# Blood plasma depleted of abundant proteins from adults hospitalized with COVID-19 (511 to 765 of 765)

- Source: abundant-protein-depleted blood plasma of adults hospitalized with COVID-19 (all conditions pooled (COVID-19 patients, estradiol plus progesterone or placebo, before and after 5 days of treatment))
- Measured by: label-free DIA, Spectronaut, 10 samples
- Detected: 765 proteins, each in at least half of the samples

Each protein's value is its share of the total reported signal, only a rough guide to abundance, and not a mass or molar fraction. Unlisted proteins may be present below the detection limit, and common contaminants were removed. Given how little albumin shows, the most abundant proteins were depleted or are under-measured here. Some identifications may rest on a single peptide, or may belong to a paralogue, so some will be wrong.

- CA3 (Carbonic anhydrase 3) [P07451]  4.3 ppm
- KCTD12 (BTB/POZ domain-containing protein KCTD12) [Q96CX2]  4.3 ppm
- E7EQR4 (Ezrin)  4.3 ppm
- CHI3L1 (Chitinase-3-like protein 1) [P36222]  4.2 ppm
- PDCD1LG2 (Programmed cell death 1 ligand 2) [Q9BQ51]  4.2 ppm
- CTSC (Dipeptidyl peptidase 1) [P53634]  4.1 ppm
- RNH1 (Ribonuclease inhibitor) [P13489]  4.1 ppm
- HSP90AB1 (Heat shock protein HSP 90-beta) [P08238]  4 ppm
- IGHD (Immunoglobulin heavy constant delta) [A0A0A0MS09]  4 ppm
- MDH1 (Malate dehydrogenase) [A0A5K1VW95]  4 ppm
- HSPB1 (Heat shock protein beta-1) [A0A6Q8PFK8]  4 ppm
- CNTN3 (Contactin-3) [Q9P232]  3.9 ppm
- OIT3 (Oncoprotein-induced transcript 3 protein) [Q8WWZ8]  3.9 ppm
- TIMP2 (Metalloproteinase inhibitor 2) [P16035]  3.9 ppm
- SLC3A2 (4F2 cell-surface antigen heavy chain) [F5GZS6]  3.9 ppm
- CNTN4 (Contactin-4) [Q8IWV2]  3.9 ppm
- IL1R2 (Interleukin-1 receptor type 2) [P27930]  3.9 ppm
- FBP1 (Fructose-1,6-bisphosphatase 1) [P09467]  3.8 ppm
- ACTN1 (Alpha-actinin-1) [P12814]  3.8 ppm
- ICAM3 (Intercellular adhesion molecule 3) [P32942]  3.8 ppm
- CACNA2D1 (Voltage-dependent calcium channel subunit alpha-2/delta-1) [P54289]  3.8 ppm
- CAP1 (Adenylyl cyclase-associated protein 1) [Q01518]  3.8 ppm
- SERPINB1 (Leukocyte elastase inhibitor) [P30740]  3.7 ppm
- TCN2 (Transcobalamin-2) [B5MBX2]  3.6 ppm
- H3BM21 (Integrin beta)  3.6 ppm
- UMOD (Uromodulin) [P07911]  3.6 ppm
- TUBB (Tubulin beta chain) [P07437]  3.5 ppm
- BPGM (Bisphosphoglycerate mutase) [P07738]  3.5 ppm
- ITGA2 (Integrin alpha-2) [P17301]  3.5 ppm
- DAG1 (Dystroglycan 1) [Q14118]  3.5 ppm
- ERAP2 (Endoplasmic reticulum aminopeptidase 2) [Q6P179]  3.4 ppm
- FABP5 (Fatty acid-binding protein 5) [Q01469]  3.4 ppm
- EEF2 (Elongation factor 2) [P13639]  3.4 ppm
- PLEK (Pleckstrin) [P08567]  3.4 ppm
- PSMB7 (Proteasome subunit beta type-7) [Q99436]  3.4 ppm
- IGHV1-2 (Immunoglobulin heavy variable 1-2) [P23083]  3.4 ppm
- F8 (Coagulation factor VIII) [P00451]  3.3 ppm
- HSPA1B (Heat shock 70 kDa protein 1B) [A0A0G2JIW1]  3.3 ppm
- ARG1 (Arginase-1) [A0A5F9ZH78]  3.3 ppm
- COTL1 (Coactosin-like protein) [Q14019]  3.2 ppm
- TIE1 (Tyrosine-protein kinase receptor Tie-1) [P35590]  3.2 ppm
- WARS1 (Tryptophan--tRNA ligase, cytoplasmic) [P23381]  3.2 ppm
- SLC2A1 (Solute carrier family 2, facilitated glucose transporter member 1) [P11166]  3.2 ppm
- JUP (Junction plakoglobin) [P14923]  3.2 ppm
- ARPC2 (Actin-related protein 2/3 complex subunit 2) [O15144]  3.1 ppm
- GANAB (Neutral alpha-glucosidase AB) [E9PKU7]  3 ppm
- HTRA1 (Serine protease HTRA1) [Q92743]  3 ppm
- BLMH (Bleomycin hydrolase) [J3KSD8]  3 ppm
- MMP8 (Neutrophil collagenase) [P22894]  3 ppm
- PGM1 (Phosphoglucomutase-1) [A0A3B3ITK7]  2.9 ppm
- GALNT2 (Polypeptide N-acetylgalactosaminyltransferase 2) [Q10471]  2.9 ppm
- FTL (Ferritin light chain) [P02792]  2.9 ppm
- B4GALT1 (Beta-1,4-galactosyltransferase 1) [P15291]  2.9 ppm
- B4GAT1 (Beta-1,4-glucuronyltransferase 1) [O43505]  2.8 ppm
- CPA1 (Carboxypeptidase A1) [P15085]  2.8 ppm
- PTPRS (Receptor-type tyrosine-protein phosphatase S) [Q13332]  2.8 ppm
- A0A0D9SFB5 (All-trans-retinol dehydrogenase)  2.8 ppm
- CES1 (Liver carboxylesterase 1) [P23141]  2.8 ppm
- PSMB10 (Proteasome subunit beta type-10) [P40306]  2.7 ppm
- MMP3 (Stromelysin-1) [P08254]  2.7 ppm
- LDLR (Low-density lipoprotein receptor) [H0YMD1]  2.7 ppm
- SIGLEC14 (Sialic acid-binding Ig-like lectin 14) [Q08ET2]  2.7 ppm
- IL1RL1 (Interleukin-1 receptor-like 1) [E9PC41]  2.7 ppm
- NRP2 (Neuropilin-2) [O60462]  2.6 ppm
- PGAM1 (Phosphoglycerate mutase 1) [P18669]  2.6 ppm
- A0A0A0MSD0 (Sushi, von Willebrand factor type A, EGF and pentraxin domain-containing protein 1)  2.6 ppm
- NIF3L1 (NIF3-like protein 1) [Q9GZT8]  2.6 ppm
- INHBE (Inhibin beta E chain) [P58166]  2.6 ppm
- IGLV3-21 (Immunoglobulin lambda variable 3-21) [P80748]  2.6 ppm
- LMNB1 (Lamin-B1) [P20700]  2.6 ppm
- VASN (Vasorin) [Q6EMK4]  2.6 ppm
- MARCO (Macrophage receptor MARCO) [Q9UEW3]  2.5 ppm
- MET (Hepatocyte growth factor receptor) [P08581]  2.5 ppm
- AGRN (Agrin) [A0A087X208]  2.5 ppm
- CD248 (Endosialin) [Q9HCU0]  2.4 ppm
- PSMB5 (Proteasome subunit beta type-5) [P28074]  2.4 ppm
- ANXA2 (Annexin) [H0YKS4]  2.4 ppm
- CR2 (Complement receptor type 2) [P20023]  2.4 ppm
- MGAT2 (Alpha-1,6-mannosyl-glycoprotein 2-beta-N-acetylglucosaminyltransferase) [Q10469]  2.4 ppm
- FBLN5 (Fibulin-5) [G3V4U0]  2.4 ppm
- PCDH18 (Protocadherin-18) [Q9HCL0]  2.4 ppm
- CCL14 (C-C motif chemokine) [A0A087X089]  2.4 ppm
- EXT2 (Exostosin-2) [Q93063]  2.4 ppm
- ANGPT1 (Angiopoietin-1) [Q15389]  2.3 ppm
- FTH1 (Ferritin heavy chain) [P02794]  2.2 ppm
- RAB11A (Ras-related protein Rab-11A) [H3BMH2]  2.2 ppm
- MANBA (Beta-mannosidase) [A0A2R8YEC9]  2.2 ppm
- IGHV5-51 (Immunoglobulin heavy variable 5-51) [A0A0C4DH38]  2.2 ppm
- NCAM2 (Neural cell adhesion molecule 2) [H9KV31]  2.2 ppm
- PECAM1 (Platelet endothelial cell adhesion molecule) [P16284]  2.1 ppm
- ACTR3 (Actin-like protein 3) [B4DXW1]  2.1 ppm
- AK1 (Adenylate kinase isoenzyme 1) [P00568]  2.1 ppm
- IGKV1-6 (Immunoglobulin kappa variable 1-6) [A0A0C4DH72]  2.1 ppm
- ENTPD5 (Ectonucleoside triphosphate diphosphohydrolase 5) [G3V4I0]  2.1 ppm
- EGFR (Epidermal growth factor receptor) [P00533]  2 ppm
- ANGPTL6 (Angiopoietin-related protein 6) [K7EKF6]  2 ppm
- APOF (Apolipoprotein F) [Q13790]  2 ppm
- PPIC (Peptidyl-prolyl cis-trans isomerase C) [P45877]  2 ppm
- ADH1B (All-trans-retinol dehydrogenase [NAD(+)] ADH1B) [P00325]  2 ppm
- GNB4 (Guanine nucleotide-binding protein subunit beta-4) [A0A6Q8PFE0]  2 ppm
- IGHV2-70 (Immunoglobulin heavy variable 2-70) [P01814]  2 ppm
- IGHV3-9 (Immunoglobulin heavy variable 3-9) [P01782]  2 ppm
- BCAM (Basal cell adhesion molecule) [A0A087WXM8]  2 ppm
- A0A494C0J7 (TGc domain-containing protein)  2 ppm
- PNP (Purine nucleoside phosphorylase) [P00491]  1.9 ppm
- WDR1 (WD repeat-containing protein 1) [O75083]  1.9 ppm
- AMY2A (Pancreatic alpha-amylase) [P04746]  1.9 ppm
- PLA2G2A (Phospholipase A2) [A0A3B3IRX2]  1.9 ppm
- DPEP2 (Dipeptidase 2) [Q9H4A9]  1.9 ppm
- PCDH12 (Protocadherin-12) [Q9NPG4]  1.9 ppm
- VASP (Vasodilator-stimulated phosphoprotein) [P50552]  1.9 ppm
- TFPI (Tissue factor pathway inhibitor) [P10646]  1.9 ppm
- CTSA (Lysosomal protective protein) [P10619]  1.9 ppm
- ITGA1 (Integrin alpha-1) [P56199]  1.8 ppm
- SOD1 (Superoxide dismutase [Cu-Zn]) [P00441]  1.8 ppm
- ISG15 (Ubiquitin-like protein ISG15) [A0A096LNZ9]  1.8 ppm
- SMPDL3A (Cyclic GMP-AMP phosphodiesterase SMPDL3A) [Q92484]  1.8 ppm
- NEGR1 (Neuronal growth regulator 1) [Q7Z3B1]  1.8 ppm
- COL6A2 (Collagen alpha-2(VI) chain) [P12110]  1.8 ppm
- BST1 (ADP-ribosyl cyclase/cyclic ADP-ribose hydrolase) [A6NC48]  1.7 ppm
- IGKV6-21 (Immunoglobulin kappa variable 6-21) [A0A0C4DH24]  1.7 ppm
- SORD (Sorbitol dehydrogenase) [Q00796]  1.7 ppm
- FCRL5 (Fc receptor-like protein 5) [Q96RD9]  1.7 ppm
- CALU (Calumenin) [O43852]  1.7 ppm
- GP6 (Platelet glycoprotein VI) [K7EIW7]  1.7 ppm
- ART4 (NAD(P)(+)--arginine ADP-ribosyltransferase) [H7C2G2]  1.7 ppm
- PDIA4 (Protein disulfide-isomerase) [A0A499FI48]  1.7 ppm
- LSAMP (Limbic system-associated membrane protein) [F5H5G1]  1.6 ppm
- SUSD2 (Sushi domain-containing protein 2) [Q9UGT4]  1.6 ppm
- GM2A (Ganglioside GM2 activator) [P17900]  1.5 ppm
- TRHDE (Thyrotropin-releasing hormone-degrading ectoenzyme) [Q9UKU6]  1.5 ppm
- A0A087WSW9 (Thioredoxin-disulfide reductase)  1.5 ppm
- RAC2 (Ras-related C3 botulinum toxin substrate 2) [B1AH77]  1.5 ppm
- CBLN4 (Cerebellin-4) [Q9NTU7]  1.5 ppm
- ACTR2 (Actin-related protein 2) [P61160]  1.5 ppm
- HSPA4 (Heat shock 70 kDa protein 4) [P34932]  1.5 ppm
- ANTXR2 (Anthrax toxin receptor 2) [P58335]  1.5 ppm
- CLC (Galectin-10) [Q05315]  1.5 ppm
- RETN (Resistin) [Q9HD89]  1.5 ppm
- EXT1 (Exostosin-1) [Q16394]  1.4 ppm
- BHMT (Betaine--homocysteine S-methyltransferase 1) [Q93088]  1.4 ppm
- ERP44 (Endoplasmic reticulum resident protein 44) [Q9BS26]  1.4 ppm
- OMD (Osteomodulin) [Q99983]  1.4 ppm
- PKP1 (Plakophilin-1) [Q13835]  1.4 ppm
- RECK (Reversion-inducing cysteine-rich protein with Kazal motifs) [O95980]  1.4 ppm
- ENPP1 (Ectonucleotide pyrophosphatase/phosphodiesterase family member 1) [P22413]  1.4 ppm
- IGLV3-27 (Immunoglobulin lambda variable 3-27) [P01718]  1.4 ppm
- LAMB2 (Laminin subunit beta-2) [P55268]  1.3 ppm
- LECT2 (Leukocyte cell-derived chemotaxin-2) [D6RD58]  1.3 ppm
- IGHV3-13 (Immunoglobulin heavy variable 3-13) [P01766]  1.3 ppm
- SIRPA (Tyrosine-protein phosphatase non-receptor type substrate 1) [P78324]  1.3 ppm
- ART3 (Ecto-ADP-ribosyltransferase 3) [Q13508]  1.3 ppm
- RAB27B (Ras-related protein Rab-27B) [O00194]  1.2 ppm
- A0A087X2B3 (Neuronal cell adhesion molecule)  1.2 ppm
- IGLV5-45 (Immunoglobulin lambda variable 5-45) [A0A087WSX0]  1.2 ppm
- GSDMA (Gasdermin-A) [J3KRG2]  1.2 ppm
- SEMA4D (Semaphorin-4D) [Q92854]  1.2 ppm
- CD36 (Glycoprotein IIIb) [E7EU05]  1.2 ppm
- EPHA4 (Receptor protein-tyrosine kinase) [E9PG71]  1.2 ppm
- GSTP1 (Glutathione S-transferase P) [A0A2R8Y5E5]  1.2 ppm
- PTPRB (Receptor-type tyrosine-protein phosphatase beta) [F8VSD5]  1.2 ppm
- NPC2 (Epididymal secretory protein E1) [E7EMS2]  1.2 ppm
- YWHAB (14-3-3 protein beta/alpha) [P31946]  1.1 ppm
- ALPL (Alkaline phosphatase, tissue-nonspecific isozyme) [P05186]  1.1 ppm
- GKN1 (Foveolin) [Q53YU7]  1.1 ppm
- CD59 (CD59 glycoprotein) [A0A2U3TZL5]  1.1 ppm
- SSC5D (Soluble scavenger receptor cysteine-rich domain-containing protein SSC5D) [A1L4H1]  1.1 ppm
- CAPZB (F-actin-capping protein subunit beta) [B1AK87]  1.1 ppm
- NOTCH2 (Neurogenic locus notch homolog protein 2) [Q04721]  1.1 ppm
- YWHAH (14-3-3 protein eta) [Q04917]  1.1 ppm
- M0QZK8 (Gamma-glutamylcyclotransferase)  1.1 ppm
- CTSH (Pro-cathepsin H) [A0A087X0D5]  1.1 ppm
- OLFM2 (Noelin-2) [K7EIS8]  1.1 ppm
- DKK3 (Dickkopf-related protein 3) [F6SYF8]  1 ppm
- ASGR2 (Asialoglycoprotein receptor 2) [P07307]  1 ppm
- CD84 (SLAM family member 5) [Q9UIB8]  1 ppm
- CLIC1 (Chloride intracellular channel protein 1) [O00299]  1 ppm
- PDGFRB (Platelet-derived growth factor receptor beta) [P09619]  1 ppm
- DLD (Dihydrolipoyl dehydrogenase) [E9PEX6]  1 ppm
- STAB1 (Stabilin-1) [Q9NY15]  1 ppm
- GPT (Alanine aminotransferase 1) [P24298]  0.98 ppm
- HPRT1 (Hypoxanthine-guanine phosphoribosyltransferase) [P00492]  0.98 ppm
- IGLV2-8 (Immunoglobulin lambda variable 2-8) [P01709]  0.97 ppm
- ST3GAL6 (ST3 beta-galactoside alpha-2,3-sialyltransferase 6, isoform CRA_b) [A0A087WXB8]  0.96 ppm
- NID2 (Nidogen-2) [Q14112]  0.94 ppm
- RAB1B (Ras-related protein Rab-1B) [Q9H0U4]  0.93 ppm
- BMP1 (Bone morphogenetic protein 1) [P13497]  0.93 ppm
- BPIFB1 (BPI fold-containing family B member 1) [Q8TDL5]  0.93 ppm
- RAB10 (Ras-related protein Rab-10) [P61026]  0.92 ppm
- COL3A1 (Collagen alpha-1(III) chain) [P02461]  0.92 ppm
- IGLV3-16 (Immunoglobulin lambda variable 3-16) [A0A075B6K0]  0.87 ppm
- HK3 (Hexokinase-3) [P52790]  0.86 ppm
- FAM20A (Pseudokinase FAM20A) [Q96MK3]  0.85 ppm
- NOTCH3 (Neurogenic locus notch homolog protein 3) [Q9UM47]  0.84 ppm
- RAN (GTP-binding nuclear protein Ran) [B5MDF5]  0.82 ppm
- ANXA3 (Annexin) [D6RA82]  0.82 ppm
- ILK (Integrin-linked protein kinase) [A0A0A0MTH3]  0.76 ppm
- GLUD1 (Glutamate dehydrogenase 1, mitochondrial) [P00367]  0.76 ppm
- COL1A1 (Collagen alpha-1(I) chain) [P02452]  0.74 ppm
- XYLT2 (Xylosyltransferase 2) [Q9H1B5]  0.72 ppm
- CES2 (Cocaine esterase) [O00748]  0.72 ppm
- TEK (Angiopoietin-1 receptor) [B5A954]  0.72 ppm
- HYAL1 (Hyaluronidase-1) [Q12794]  0.71 ppm
- PTPRM (Protein-tyrosine-phosphatase) [E7EPS8]  0.7 ppm
- LMAN1 (Protein ERGIC-53) [P49257]  0.69 ppm
- ALDOC (Fructose-bisphosphate aldolase C) [P09972]  0.65 ppm
- IGHV1-18 (Immunoglobulin heavy variable 1-18) [A0A0C4DH31]  0.62 ppm
- ARHGDIA (Rho GDP-dissociation inhibitor 1) [J3KRE2]  0.59 ppm
- MRC2 (C-type mannose receptor 2) [Q9UBG0]  0.59 ppm
- ACY1 (N-acyl-L-amino-acid amidohydrolase) [A0A1B0GU86]  0.59 ppm
- LILRA2 (Leukocyte immunoglobulin-like receptor subfamily A member 2) [A0A0G2JMC9]  0.56 ppm
- PEBP1 (Phosphatidylethanolamine-binding protein 1) [P30086]  0.54 ppm
- PDCD6IP (Programmed cell death 6-interacting protein) [Q8WUM4]  0.54 ppm
- MNDA (Myeloid cell nuclear differentiation antigen) [P41218]  0.53 ppm
- CCT8 (T-complex protein 1 subunit theta) [P50990]  0.51 ppm
- IGKV1-8 (Immunoglobulin kappa variable 1-8) [A0A0C4DH67]  0.51 ppm
- EPHB4 (Ephrin type-B receptor 4) [P54760]  0.5 ppm
- GDI1 (Rab GDP dissociation inhibitor alpha) [P31150]  0.49 ppm
- SPTA1 (Spectrin alpha chain, erythrocytic 1) [P02549]  0.47 ppm
- ADGRL4 (Adhesion G protein-coupled receptor L4) [A0A1W2PP07]  0.46 ppm
- GAS6 (Growth arrest-specific protein 6) [Q14393]  0.46 ppm
- PXDN (Peroxidasin homolog) [Q92626]  0.46 ppm
- CRYZ (Quinone oxidoreductase) [Q08257]  0.41 ppm
- MMP19 (Matrix metalloproteinase-19) [F8W1C3]  0.38 ppm
- PARVB (Beta-parvin) [A0A087WZB5]  0.38 ppm
- PEBP4 (Phosphatidylethanolamine-binding protein 4) [Q96S96]  0.38 ppm
- CILP2 (Cartilage intermediate layer protein 2) [K7EPJ4]  0.38 ppm
- DPP7 (Dipeptidyl peptidase 2) [Q9UHL4]  0.36 ppm
- FSTL1 (Follistatin-related protein 1) [Q12841]  0.34 ppm
- PTK7 (Inactive tyrosine-protein kinase 7) [Q13308]  0.32 ppm
- CDH6 (Cadherin-6) [D6RF86]  0.31 ppm
- HSPH1 (Heat shock protein 105 kDa) [Q92598]  0.31 ppm
- KRT19 (Keratin, type I cytoskeletal 19) [K7EMS3]  0.29 ppm
- APLP2 (Amyloid beta precursor like protein 2) [Q06481]  0.27 ppm
- FABP4 (Fatty acid-binding protein, adipocyte) [E5RIR0]  0.27 ppm
- ITM2B (Integral membrane protein 2) [A0A3B3IUC0]  0.25 ppm
- ARPC1B (Actin-related protein 2/3 complex subunit 1B) [O15143]  0.24 ppm
- PRKCSH (Glucosidase 2 subunit beta) [K7ELL7]  0.23 ppm
- PSAT1 (Phosphoserine aminotransferase) [Q9Y617]  0.21 ppm
- LIPA (Lysosomal acid lipase/cholesteryl ester hydrolase) [A0A0A0MT32]  0.21 ppm
- CYCS (Cytochrome c) [C9JFR7]  0.2 ppm
- IGFBP2 (Insulin-like growth factor-binding protein 2) [P18065]  0.2 ppm
- RFNG (Beta-1,3-N-acetylglucosaminyltransferase radical fringe) [F5H3H7]  0.2 ppm
- ADAMTSL4 (ADAMTS-like protein 4) [A0A669KBE7]  0.19 ppm
- A0A087WW46 (Nodal modulator 1)  0.17 ppm
- FDPS (Farnesyl diphosphate synthase (Farnesyl pyrophosphate synthetase, dimethylallyltranstransferase, geranyltranstransferase), isoform CRA_a) [A0A087X090]  0.16 ppm
- IL1R1 (Interleukin-1 receptor type 1) [B8ZZ73]  0.15 ppm
- ST13 (Hsc70-interacting protein) [F6VDH7]  0.15 ppm
- CCT2 (CCT-beta) [F5GWF6]  0.14 ppm
- L1CAM (Neural cell adhesion molecule L1) [P32004]  0.13 ppm
- ACTN4 (Alpha-actinin-4) [O43707]  0.1 ppm
- ECM2 (Extracellular matrix protein 2) [O94769]  0.065 ppm
- IGLV6-57 (Immunoglobulin lambda variable 6-57) [P01721]  0.036 ppm
- HNRNPCL2 (Heterogeneous nuclear ribonucleoprotein C-like 2) [A0A0G2JNQ3]  0.031 ppm
- ST6GALNAC1 (Alpha-N-acetylgalactosaminide alpha-2,6-sialyltransferase 1) [Q9NSC7]  0.014 ppm